## OPT4 – Oligopeptide transporter 4 in Arabidopsis thaliana

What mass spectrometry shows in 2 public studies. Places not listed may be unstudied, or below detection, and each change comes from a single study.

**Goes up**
- nitrogen starvation vs control with nitrogen — Arabidopsis thaliana Col-0 plants — 2.7-fold (n=4)
- nitrogen starvation vs control with nitrogen, in atg7 knockout — Arabidopsis thaliana plants — 2.3-fold (n=4)
- nitrogen starvation vs control with nitrogen, in atg8 nine-gene mutant — Arabidopsis thaliana plants — 2.1-fold (n=4)

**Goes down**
- ciaf1-1 mutant vs wild type Col-0 — leaves of mature rosette of Arabidopsis thaliana — 2.3-fold (n=2)